Mus musculus Myelin protein P0 (Mpz)

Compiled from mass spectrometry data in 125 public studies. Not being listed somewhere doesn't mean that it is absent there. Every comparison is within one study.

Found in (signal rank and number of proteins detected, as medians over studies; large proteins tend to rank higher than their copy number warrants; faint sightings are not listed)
• dorsal root ganglion  no. 2 of 7900 (3 studies, 2 to 12)
• sciatic nerve  no. 7 of 6400 (5 studies, 2 to 16)
• circle of Willis  no. 7 of 4000 (1 study)
• ear dermis  no. 21 of 2000 (1 study)
• paw skin  no. 54 of 6900 (2 studies, 32 to 75)
• spinal cord  no. 40 of 3300 (6 studies, 4 to 420)
• back skin dermis  no. 32 of 1900 (1 study)
• subcutaneous white adipose tissue  no. 61 of 6100 (3 studies, 55 to 160)
• cochlea  no. 44 of 1300 (1 study)
• subcutaneous adipose tissue  no. 120 of 6200 (2 studies, 73 to 160)
• adipose tissue  no. 210 of 6500 (1 study)
• gastrocnemius muscle  no. 160 of 2700 (7 studies, 62 to 180)
• tendon  no. 220 of 3000 (2 studies, 55 to 380)
• soleus muscle  no. 290 of 4200 (7 studies, 150 to 890)
• flexor digitorum brevis muscle  no. 200 of 1700 (1 study)
• quadriceps muscle  no. 290 of 3100 (3 studies, 250 to 600)
• skeletal muscle  no. 310 of 3200 (14 studies, middle half 190 to 480)
• muscle  no. 350 of 3500 (3 studies, 300 to 390)
• periodontal ligament  no. 130 of 500 (1 study)
• triceps brachii muscle  no. 290 of 2000 (1 study)
• brown adipose tissue  no. 470 of 4300 (11 studies, middle half 330 to 670)
• extensor digitorum longus muscle  no. 420 of 3400 (2 studies, 230 to 610)
• humerus  no. 120 of 240 (1 study)
• skin  no. 410 of 2600 (4 studies, 42 to 1000)
• tibialis anterior muscle  no. 370 of 2000 (3 studies, 230 to 620)
• spinal cord macrophages  no. 770 of 8400 (1 study)
• forepaw  no. 610 of 3500 (1 study)
• carotid artery  no. 180 of 300 (1 study)
• trachea  no. 390 of 1300 (1 study)
• aorta  no. 700 of 3600 (3 studies, 560 to 2500)
• superior mesenteric artery  no. 580 of 2400 (1 study)
• mammary xenograft tumor (Homo sapiens with Mus musculus)  no. 1100 of 8100 (1 study)
• prostate  no. 740 of 3100 (2 studies, 600 to 890)
• muscle-tendon junction  no. 840 of 3400 (1 study)
• diaphragm  no. 1100 of 6100 (1 study)
• forebrain  no. 1400 of 7600 (1 study)
• lung  no. 1400 of 5700 (8 studies, middle half 730 to 1800)
• skeletal muscle fibers  no. 740 of 1500 (3 studies, 260 to 1100)
• liver-recruited macrophages  no. 1500 of 4600 (1 study)
• pelvis  no. 1700 of 6100 (1 study)
• thoracic aorta  no. 2200 of 7900 (1 study)
• bone marrow inflammatory monocytes  no. 2100 of 6700 (1 study)
• visceral adipose tissue  no. 2300 of 6300 (2 studies, 920 to 3800)
• rectus femoris muscle  no. 1500 of 2700 (1 study)
• T cells  no. 2600 of 6100 (1 study)
• CD4+ T cells  no. 2800 of 7200 (2 studies, 1900 to 3700)
• lung tumor  no. 2200 of 4400 (1 study)
• brain  no. 3600 of 7200 (6 studies, 2200 to 4500)
• NIH-3T3 cells  no. 2800 of 4300 (1 study)
• kidney  no. 5000 of 8200 (2 studies, 3300 to 6800)
• liver  no. 5000 of 8100 (2 studies, 3900 to 6200)

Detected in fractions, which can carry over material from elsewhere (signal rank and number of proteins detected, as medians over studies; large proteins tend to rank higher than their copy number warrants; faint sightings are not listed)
• sciatic nerve, myelin  no. 1 of 1000 (1 study)
• tail tendon, high salt/SDS extract  no. 7 of 1100 (1 study)
• tail tendon, soluble fraction  no. 21 of 2600 (1 study)
• spinal cord, insoluble fraction  no. 30 of 3800 (1 study)
• brain and spinal cord, myelin  no. 49 of 4400 (1 study)
• bone marrow, membranes  no. 150 of 8500 (1 study)
• skeletal muscle, myofibrillar fraction  no. 73 of 1100 (1 study)
• skeletal muscle, insoluble fraction  no. 140 of 1800 (1 study)
• prostate dorsolateral lobe, extracellular matrix  no. 180 of 1200 (1 study)
• brain, myelin  no. 230 of 1000 (1 study)
• gastrocnemius muscle, soluble fraction  no. 570 of 4300 (1 study)
• brown adipose tissue, mitochondria  no. 640 of 4300 (1 study)
• lung, nuclear extract  no. 990 of 7400 (1 study)
• skeletal muscle, soluble fraction  no. 860 of 3100 (1 study)
• bone marrow, cytoplasm  no. 1800 of 7300 (1 study)
• brain microvessels, microvascular fragments  no. 2700 of 9100 (1 study)

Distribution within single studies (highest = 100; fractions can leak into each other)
• brain 100, kidney 41, liver 25
• brain 100, liver 36, kidney 27
• subcutaneous white adipose tissue 100, skeletal muscle 30, bone marrow 1, lung 1
• sciatic nerve 100, dorsal root ganglion 56, dorsal spinal cord 41, paw skin 27

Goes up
• liver-specific Uox knockout vs control, in kidney of mice with hepatocyte-specific Uox deletion and control mice: 2.6x (n=6)
• Adh5 knockout vs wild type, both bleomycin-treated, in lung of adult C57BL/6J mice: 1.4x (n=3)
• cerulein-induced acute pancreatitis vs sham, in pancreas of mice: 3.9x (n=6)
• 14-week-old vs 4-week-old females, in sciatic nerve of C57BL/6J mice: 1.9x (n=3)
• old vs young, in back skin of mice: 3.2x (n=4)

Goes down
• CD3/CD28 stimulation for 48 h vs not stimulated, Foxk1 knockout, in CD8+ T cells from wild-type mice: 3.4x (n=4)
• neonatal vs normal-hearing adult, in cochleae of male BALB/c mice vs cochleae of adult male BALB/c mice: 44x (n=3)
• spared nerve injury vs sham surgery, 14 days after, in sciatic nerve of 4-week-old male mice: 1.8x (n=6)
• imiquimod with vehicle gel vs vehicle gel only, in back skin of adult mice: 1.5x (n=6)

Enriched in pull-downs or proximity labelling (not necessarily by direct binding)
• B2 SINE 5' fragment RNA pull-down vs biotin-only pull-down, in sciatic nerve axoplasm of mice, pulled down with biotinylated RNA: 2.8x (n=3)

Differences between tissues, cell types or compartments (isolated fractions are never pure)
• kidney vs brain, in Mus musculus: 2.4x lower (n=2)
• kidney vs brain, in Mus musculus: 3.8x lower (n=2)
• kidney vs liver, ZT4, in Mus musculus nuclear extract: quantified only in Kidney ZT4 (n=3)
• liver vs brain, in Mus musculus: 3.9x lower (n=2)
• liver vs brain, in Mus musculus: 2.8x lower (n=2)
• lung vs liver, ZT10, in Mus musculus nuclear extract: 54x higher (n=3)
• tendon vs muscle-tendon junction, in soleus muscle of mice, dissected into parts: 5.1x higher (n=4)